== Nucleolar protein 9 (NOL9) in Gallus gallus ==

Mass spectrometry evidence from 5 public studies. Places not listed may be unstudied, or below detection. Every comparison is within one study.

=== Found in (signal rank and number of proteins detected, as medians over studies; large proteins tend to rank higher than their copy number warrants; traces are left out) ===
  DT40 cells; no. 1500 of 4100 (1 study)
  chondrogenic micromass culture; no. 2100 of 5900 (1 study)
  midbrain; no. 2300 of 5800 (1 study)
  brain; no. 3200 of 6300 (1 study)
  bursa of Fabricius (Gallus gallus with Reticuloendotheliosis virus); no. 3600 of 5600 (1 study)

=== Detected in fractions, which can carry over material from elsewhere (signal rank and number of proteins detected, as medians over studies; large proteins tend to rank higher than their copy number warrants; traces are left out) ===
  DT40 cells, chromatin; no. 990 of 4200 (1 study)

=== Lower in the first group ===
  day 15 vs day 1 of chondrogenic culture, in chondrogenic micromass cultures from chicken embryonic limb bud chondroprogenitor cells: 2.1x (n=3)